Title: MVD (mevalonate (diphospho) decarboxylase) in Equus caballus

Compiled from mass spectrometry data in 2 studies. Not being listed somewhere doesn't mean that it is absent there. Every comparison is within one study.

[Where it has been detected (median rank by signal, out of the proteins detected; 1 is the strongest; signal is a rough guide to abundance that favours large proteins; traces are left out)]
- myofibroblasts — rank 1800 of 3200 (1 study)
- left atrium — rank 2600 of 4500 (1 study)
- right atrium — rank 2700 of 4800 (1 study)
- right ventricle — rank 2700 of 4600 (1 study)
- left ventricle — rank 2700 of 4500 (1 study)